Amuc_0378 (Redoxin domain protein), Akkermansia muciniphila

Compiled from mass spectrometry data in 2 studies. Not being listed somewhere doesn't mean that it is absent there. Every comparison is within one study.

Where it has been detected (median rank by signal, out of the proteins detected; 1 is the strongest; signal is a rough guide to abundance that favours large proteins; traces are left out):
• cultured cells — #750 of 1500 (1 study)

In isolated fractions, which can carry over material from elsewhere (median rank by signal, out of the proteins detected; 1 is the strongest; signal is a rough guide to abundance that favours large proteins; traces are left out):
• cultured cells, extracellular vesicles — #210 of 1200 (1 study)

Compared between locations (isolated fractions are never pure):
• secreted fractions of Akkermansia muciniphila culture medium; extracellular vesicles vs EV-free supernatant: 2.9-fold higher (n=3)